Amino acids in cecal contents of untreated Syrian hamsters

Cecal contents were collected from Syrian hamsters (Mesocricetus auratus) that received no treatment, frozen immediately in liquid nitrogen, and analysed for amino acids by GC-MS. These animals serve as the untreated reference in a study of how antibiotic treatment with clindamycin reshapes the gut microbiome and its metabolites. Cecal contents are a mix of undigested food, host secretions and a dense microbial community, so their amino acids reflect both host digestion and bacterial metabolism.

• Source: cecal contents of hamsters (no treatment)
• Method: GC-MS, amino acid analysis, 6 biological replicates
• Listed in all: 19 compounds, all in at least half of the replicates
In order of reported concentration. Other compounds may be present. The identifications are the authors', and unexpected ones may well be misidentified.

Alanine; Glycine; Valine; Lysine; Proline; Isoleucine; Threonine; Serine; Leucine; Ornithine; Glutamic acid; Methionine; Phenylalanine; Aspartic acid; Hydroxyproline; Tyrosine; Tryptophan; Histidine; 2-Aminoisobutyric acid.